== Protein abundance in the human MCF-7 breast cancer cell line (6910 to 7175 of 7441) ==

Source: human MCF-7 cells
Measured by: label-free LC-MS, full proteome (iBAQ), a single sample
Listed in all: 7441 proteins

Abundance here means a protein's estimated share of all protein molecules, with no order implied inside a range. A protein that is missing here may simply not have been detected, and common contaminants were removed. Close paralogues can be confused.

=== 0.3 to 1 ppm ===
gene_name	accession	name
ABTB3	A6QL63	Ankyrin repeat- and BTB/POZ domain-containing protein 3
ACAD11	Q709F0	Acyl-CoA dehydrogenase family member 11
ACSL6	Q9UKU0	Long-chain-fatty-acid--CoA ligase 6
ADAP1	O75689	Arf-GAP with dual PH domain-containing protein 1
ADGRL2	O95490	Adhesion G protein-coupled receptor L2
AFAP1L2	Q8N4X5	Actin filament-associated protein 1-like 2
AFF1	P51825	AF4/FMR2 family member 1
AGO3	Q9H9G7	Protein argonaute-3
AHNAK2	Q8IVF2	Protein AHNAK2
ALS2	Q96Q42	Alsin
ANGEL2	Q5VTE6	Protein angel homolog 2
ANKRD34A	Q69YU3	Ankyrin repeat domain-containing protein 34A
ARHGAP19	Q14CB8	Rho GTPase-activating protein 19
ARHGAP21	Q5T5U3	Rho GTPase-activating protein 21
ARHGAP42	A6NI28	Rho GTPase-activating protein 42
ARHGEF10	O15013	Rho guanine nucleotide exchange factor 10
ARID5B	Q14865	AT-rich interactive domain-containing protein 5B
ASB3	Q9Y575	Ankyrin repeat and SOCS box protein 3
ATAD5	Q96QE3	ATPase family AAA domain-containing protein 5
ATP9B	O43861	Probable phospholipid-transporting ATPase IIB
ATPAF2	Q8N5M1	ATP synthase mitochondrial F1 complex assembly factor 2
BAHD1	Q8TBE0	Bromo adjacent homology domain-containing 1 protein
BAZ2A	Q9UIF9	Bromodomain adjacent to zinc finger domain protein 2A
BBS2	Q9BXC9	BBSome complex member BBS2
BCHE	P06276	Cholinesterase
BHLHE40/BHLHE41	O14503	Class E basic helix-loop-helix protein 40
BRSK1	Q8TDC3	Serine/threonine-protein kinase BRSK1
CBFA2T2	O43439	Protein CBFA2T2
CBLB	Q13191	E3 ubiquitin-protein ligase CBL-B
CCDC127	Q96BQ5	Coiled-coil domain-containing protein 127
CCDC61	Q9Y6R9	Centrosomal protein CCDC61
CCDC88C	Q9P219	Protein Daple
CCHCR1	Q8TD31	Coiled-coil alpha-helical rod protein 1
CCNQ	Q8N1B3	Cyclin-Q
CD1B	P29016	T-cell surface glycoprotein CD1b
CDCA7L	Q96GN5	Cell division cycle-associated 7-like protein
CDH3	P22223	Cadherin-3
CDK5RAP2	Q96SN8	CDK5 regulatory subunit-associated protein 2
CENPE	Q02224	Centromere-associated protein E
CEP120	Q8N960	Centrosomal protein of 120 kDa
CEP192	Q8TEP8	Centrosomal protein of 192 kDa
CEP350	Q5VT06	Centrosome-associated protein 350
CEP83	Q9Y592	Centrosomal protein of 83 kDa
CHD9	Q3L8U1	Chromodomain-helicase-DNA-binding protein 9
CPAP	Q9HC77	Centrosomal P4.1-associated protein
DCLK2	Q8N568	Serine/threonine-protein kinase DCLK2
DCLRE1A	Q6PJP8	DNA cross-link repair 1A protein
DENND4B	O75064	DENN domain-containing protein 4B
DIP2C	Q9Y2E4	Disco-interacting protein 2 homolog C
DNAAF2	Q9NVR5	Protein kintoun
DNAJB4	Q9UDY4	DnaJ homolog subfamily B member 4
DNM1	Q05193	Dynamin-1
DOCK4	Q8N1I0	Dedicator of cytokinesis protein 4
DPF3	Q92784	Zinc finger protein DPF3
DPY19L1	Q2PZI1	Protein C-mannosyl-transferase DPY19L1
DVL1/DVL1P1	O14640	Segment polarity protein dishevelled homolog DVL-1
E2F8	A0AVK6	Transcription factor E2F8
ENTPD1	P49961	Ectonucleoside triphosphate diphosphohydrolase 1
ERBB4	Q15303	Receptor tyrosine-protein kinase erbB-4
ERN1	O75460	Serine/threonine-protein kinase/endoribonuclease IRE1
EVI5L	Q96CN4	EVI5-like protein
FAM169A	Q9Y6X4	Soluble lamin-associated protein of 75 kDa
FANCA	O15360	Fanconi anemia group A protein
FANCB	Q8NB91	Fanconi anemia group B protein
FBRSL1	Q9HCM7	Fibrosin-1-like protein
FBXL4	Q9UKA2	F-box/LRR-repeat protein 4
FBXW11	Q9UKB1	F-box/WD repeat-containing protein 11
FBXW8	Q8N3Y1	F-box/WD repeat-containing protein 8
FGGY	Q96C11	FGGY carbohydrate kinase domain-containing protein
FKRP	Q9H9S5	Ribitol 5-phosphate transferase FKRP
FLNC	Q14315	Filamin-C
FOXA1	P55317	Hepatocyte nuclear factor 3-alpha
FOXP2	O15409	Forkhead box protein P2
FRAS1	Q86XX4	Extracellular matrix organizing protein FRAS1
FRMD4A	Q9P2Q2	FERM domain-containing protein 4A
FYN	P06241	Tyrosine-protein kinase Fyn
GAB2	Q9UQC2	GRB2-associated-binding protein 2
GALNT14/GALNT16	Q96FL9	Polypeptide N-acetylgalactosaminyltransferase 14
GAS2L3	Q86XJ1	GAS2-like protein 3
GIMAP8	Q8ND71	GTPase IMAP family member 8
GLB1L2	Q8IW92	Beta-galactosidase-1-like protein 2
GLE1	Q53GS7	mRNA export factor GLE1
GMCL1	Q96IK5	Germ cell-less protein-like 1
GNPDA2	Q8TDQ7	Glucosamine-6-phosphate deaminase 2
GOLGA8R/GOLGA8Q/GOLGA8N/…	I6L899	Golgin subfamily A member 8R
GPCPD1	Q9NPB8	Glycerophosphocholine phosphodiesterase GPCPD1
GRAP	Q13588	GRB2-related adapter protein
GTDC1	Q4AE62	tRNA-queuosine alpha-mannosyltransferase
GTF2IRD2/GTF2IRD2B	Q86UP8	General transcription factor II-I repeat domain-containing protein 2A
HACE1	Q8IYU2	E3 ubiquitin-protein ligase HACE1
HECW2	Q9P2P5	E3 ubiquitin-protein ligase HECW2
HIVEP1	P15822	Zinc finger protein 40
HMGCR	P04035	3-hydroxy-3-methylglutaryl-coenzyme A reductase
HSPG2	P98160	Basement membrane-specific heparan sulfate proteoglycan core protein
IFIH1	Q9BYX4	Interferon-induced helicase C domain-containing protein 1
INO80D	Q53TQ3	INO80 complex subunit D
INPP5A	Q14642	Inositol polyphosphate-5-phosphatase A
IRF5	Q13568	Interferon regulatory factor 5
JADE2	Q9NQC1	E3 ubiquitin-protein ligase Jade-2
JAKMIP1	Q96N16	Janus kinase and microtubule-interacting protein 1
JRKL	Q9Y4A0	Jerky protein homolog-like
KATNAL1	Q9BW62	Katanin p60 ATPase-containing subunit A-like 1
KCNMA1	Q12791	Calcium-activated potassium channel subunit alpha-1
KDM2B	Q8NHM5	Lysine-specific demethylase 2B
KDM4C	Q9H3R0	Lysine-specific demethylase 4C
KDM5B	Q9UGL1	Lysine-specific demethylase 5B
KIF18B	Q86Y91	Kinesin-like protein KIF18B
KIF21B	O75037	Kinesin-like protein KIF21B
KIF3C	O14782	Kinesin-like protein KIF3C
KIF5C	O60282	Kinesin heavy chain isoform 5C
KLF13	Q9Y2Y9	Krueppel-like factor 13
KLHL13	Q9P2N7	Kelch-like protein 13
KLHL26	Q53HC5	Kelch-like protein 26
KLHL7	Q8IXQ5	Kelch-like protein 7
KSR1	Q8IVT5	Kinase suppressor of Ras 1
LAMB2	P55268	Laminin subunit beta-2
LMO7	Q8WWI1	LIM domain only protein 7
LOXL3	P58215	Lysyl oxidase homolog 3
LRP5	O75197	Low-density lipoprotein receptor-related protein 5
LRRC14	Q15048	Leucine-rich repeat-containing protein 14
LTBP3	Q9NS15	Latent-transforming growth factor beta-binding protein 3
LZTR1	Q8N653	Leucine-zipper-like transcriptional regulator 1
MAML2	Q8IZL2	Mastermind-like protein 2
MAP3K1	Q13233	Mitogen-activated protein kinase kinase kinase 1
MAP3K5	Q99683	Mitogen-activated protein kinase kinase kinase 5
MAP4K2	Q12851	Mitogen-activated protein kinase kinase kinase kinase 2
MARK4	Q96L34	MAP/microtubule affinity-regulating kinase 4
MELK	Q14680	Maternal embryonic leucine zipper kinase
MFSD8	Q8NHS3	Major facilitator superfamily domain-containing protein 8
MGAT4A	Q9UM21	Alpha-1,3-mannosyl-glycoprotein 4-beta-N-acetylglucosaminyltransferase A
MID1IP1	Q9NPA3	Mid1-interacting protein 1
MOB3A	Q96BX8	MOB kinase activator 3A
MOCS1	Q9NZB8	Molybdenum cofactor biosynthesis protein 1
MSL3	Q8N5Y2	MSL complex subunit 3
MTMR10	Q9NXD2	Myotubularin-related protein 10
MUC5B	Q9HC84	Mucin-5B
MYH2	Q9UKX2	Myosin-2
NAB1	Q13506	NGFI-A-binding protein 1
NADK	O95544	NAD kinase
NAV1	Q8NEY1	Neuron navigator 1
NBEAL1	Q6ZS30	Neurobeachin-like protein 1
NBR1	Q14596	Next to BRCA1 gene 1 protein
NDRG4	Q9ULP0	Protein NDRG4
NDST2	P52849	Bifunctional heparan sulfate N-deacetylase/N-sulfotransferase 2
NEU3	Q9UQ49	Sialidase-3
NISCH	Q9Y2I1	Nischarin
NKTR	P30414	NK-tumor recognition protein
OASL	Q15646	2'-5'-oligoadenylate synthase-like protein
OPTN	Q96CV9	Optineurin
PANK2	Q9BZ23	Pantothenate kinase 2, mitochondrial
PARP14	Q460N5	Protein mono-ADP-ribosyltransferase PARP14
PCBP3	P57721	Poly(rC)-binding protein 3
PCBP4	P57723	Poly(rC)-binding protein 4
PCDHB16	Q9NRJ7	Protocadherin beta-16
PCNX3	Q9H6A9	Pecanex-like protein 3
PDSS1	Q5T2R2	All trans-polyprenyl-diphosphate synthase PDSS1
PEX2	P28328	Peroxisome biogenesis factor 2
PEX3	P56589	Peroxisomal biogenesis factor 3
PGGHG	Q32M88	Protein-glucosylgalactosylhydroxylysine glucosidase
PHF14	O94880	PHD finger protein 14
PHF20L1	A8MW92	PHD finger protein 20-like protein 1
PHRF1	Q9P1Y6	PHD and RING finger domain-containing protein 1
PIKFYVE	Q9Y2I7	1-phosphatidylinositol 3-phosphate 5-kinase
PIP5K1C	O60331	Phosphatidylinositol 4-phosphate 5-kinase type-1 gamma
PKD2	Q13563	Polycystin-2
PLCD1	P51178	1-phosphatidylinositol 4,5-bisphosphate phosphodiesterase delta-1
PLEKHG2	Q9H7P9	Pleckstrin homology domain-containing family G member 2
PLEKHG3	A1L390	Pleckstrin homology domain-containing family G member 3
PLEKHG4	Q58EX7	Puratrophin-1
PLEKHM2	Q8IWE5	Pleckstrin homology domain-containing family M member 2
PLPPR3	Q6T4P5	Phospholipid phosphatase-related protein type 3
PLXNA4	Q9HCM2	Plexin-A4
PLXND1	Q9Y4D7	Plexin-D1
POLH	Q9Y253	DNA polymerase eta
POMK	Q9H5K3	Protein O-mannose kinase
PRKAG2	Q9UGJ0	5'-AMP-activated protein kinase subunit gamma-2
PTPRU	Q92729	Receptor-type tyrosine-protein phosphatase U
PUSL1	Q8N0Z8	tRNA pseudouridine synthase-like 1
PYROXD1	Q8WU10	Pyridine nucleotide-disulfide oxidoreductase domain-containing protein 1
RAB20	Q9NX57	Ras-related protein Rab-20
RAD54L	Q92698	DNA repair and recombination protein RAD54-like
RAI1	Q7Z5J4	Retinoic acid-induced protein 1
RASA2	Q15283	Ras GTPase-activating protein 2
RASAL1	O95294	RasGAP-activating-like protein 1
RBBP8	Q99708	DNA endonuclease RBBP8
REXO1	Q8N1G1	RNA exonuclease 1 homolog
RGPD3	A6NKT7	RanBP2-like and GRIP domain-containing protein 3
RHOH	Q15669	Rho-related GTP-binding protein RhoH
RIC1	Q4ADV7	Guanine nucleotide exchange factor subunit RIC1
RPF1	Q9H9Y2	Ribosome production factor 1
RTEL1	Q9NZ71	Regulator of telomere elongation helicase 1
SBNO2	Q9Y2G9	Protein strawberry notch homolog 2
SCAF1	Q9H7N4	Splicing factor, arginine/serine-rich 19
SCAI	Q8N9R8	Protein SCAI
SCARA3	Q6AZY7	Scavenger receptor class A member 3
SEMA3F	Q13275	Semaphorin-3F
SENP7	Q9BQF6	Sentrin-specific protease 7
SESN2	P58004	Sestrin-2
SESTD1	Q86VW0	SEC14 domain and spectrin repeat-containing protein 1
SGK3	Q96BR1	Serine/threonine-protein kinase Sgk3
SH2B2	O14492	SH2B adapter protein 2
SHB	Q15464	SH2 domain-containing adapter protein B
SIMC1	Q8NDZ2	SUMO-interacting motif-containing protein 1
SLC20A2	Q08357	Sodium-dependent phosphate transporter 2
SLC36A1	Q7Z2H8	Proton-coupled amino acid transporter 1
SLC38A5	Q8WUX1	Sodium-coupled neutral amino acid transporter 5
SMARCD3	Q6STE5	SWI/SNF-related matrix-associated actin-dependent regulator of chromatin subfamily D member 3
SMPD2	O60906	Sphingomyelin phosphodiesterase 2
SNAPC1	Q16533	snRNA-activating protein complex subunit 1
SNX7	Q9UNH6	Sorting nexin-7
SPAG1	Q07617	Sperm-associated antigen 1
SPECC1L	Q69YQ0	Cytospin-A
SPRYD3	Q8NCJ5	SPRY domain-containing protein 3
STK35	Q8TDR2	Serine/threonine-protein kinase 35
TAB3	Q8N5C8	TGF-beta-activated kinase 1 and MAP3K7-binding protein 3
TADA2A	O75478	Transcriptional adapter 2-alpha
TANGO6	Q9C0B7	Transport and Golgi organization protein 6 homolog
TASOR2	Q5VWN6	Protein TASOR 2
TDRD1	Q9BXT4	Tudor domain-containing protein 1
TMEM143	Q96AN5	Transmembrane protein 143
TNFAIP3	P21580	Tumor necrosis factor alpha-induced protein 3
TNRC6C	Q9HCJ0	Trinucleotide repeat-containing gene 6C protein
TOPORS	Q9NS56	E3 ubiquitin-protein ligase Topors
TOX2	Q96NM4	TOX high mobility group box family member 2
TPBGL	P0DKB5	Trophoblast glycoprotein-like
TPCN1	Q9ULQ1	Two pore channel protein 1
TRMT13	Q9NUP7	tRNA:m(4)X modification enzyme TRM13 homolog
TRMT2B	Q96GJ1	tRNA (uracil-5-)-methyltransferase homolog B
TRMT44	Q8IYL2	Probable tRNA (uracil-O(2)-)-methyltransferase
TSPAN9	O75954	Tetraspanin-9
TTC28	Q96AY4	Tetratricopeptide repeat protein 28
TTC39B	Q5VTQ0	Tetratricopeptide repeat protein 39B
TXNDC11	Q6PKC3	Thioredoxin domain-containing protein 11
TYW3	Q6IPR3	tRNA wybutosine-synthesizing protein 3 homolog
UGGT2	Q9NYU1	UDP-glucose:glycoprotein glucosyltransferase 2
ULK1	O75385	Serine/threonine-protein kinase ULK1
UNC13B	O14795	Protein unc-13 homolog B
UNC5C	O95185	Netrin receptor UNC5C
UPF3A	Q9H1J1	Regulator of nonsense transcripts 3A
USP37	Q86T82	Ubiquitin carboxyl-terminal hydrolase 37
USP42	Q9H9J4	Ubiquitin carboxyl-terminal hydrolase 42
USP43	Q70EL4	Ubiquitin carboxyl-terminal hydrolase 43
UTRN	P46939	Utrophin
VPS26C	O14972	Vacuolar protein sorting-associated protein 26C
VPS54	Q9P1Q0	Vacuolar protein sorting-associated protein 54
WDR74	Q6RFH5	WD repeat-containing protein 74
WDSUB1	Q8N9V3	WD repeat, SAM and U-box domain-containing protein 1
WWP1	Q9H0M0	NEDD4-like E3 ubiquitin-protein ligase WWP1
XKR7	Q5GH72	XK-related protein 7
XYLT1	Q86Y38	Xylosyltransferase 1
ZBED1	O96006	E3 SUMO-protein ligase ZBED1
ZBED4	O75132	Zinc finger BED domain-containing protein 4
ZBTB2	Q8N680	Zinc finger and BTB domain-containing protein 2
ZDHHC13	Q8IUH4	Palmitoyltransferase ZDHHC13
ZEB2	O60315	Zinc finger E-box-binding homeobox 2
ZFX/ZFY	P17010	Zinc finger X-chromosomal protein
ZFYVE9	O95405	Zinc finger FYVE domain-containing protein 9
ZMYM1	Q5SVZ6	Zinc finger MYM-type protein 1
ZNF184	Q99676	Zinc finger protein 184
ZNF219	Q9P2Y4	Zinc finger protein 219
ZNF358	Q9NW07	Zinc finger protein 358
ZNF407	Q9C0G0	Zinc finger protein 407
ZNF616	Q08AN1	Zinc finger protein 616
ZNF646	O15015	Zinc finger protein 646
ZNF770	Q6IQ21	Zinc finger protein 770
ZSCAN29	Q8IWY8	Zinc finger and SCAN domain-containing protein 29